# 4-Nitrophenol

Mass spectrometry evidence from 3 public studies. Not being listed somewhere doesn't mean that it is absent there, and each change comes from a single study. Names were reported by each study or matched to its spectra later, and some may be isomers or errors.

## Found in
mother bulb (Corydalis yanhusuo); 1 study
son bulb (Corydalis yanhusuo); 1 study
blood serum (Homo sapiens); 1 study
feces (Homo sapiens); 1 study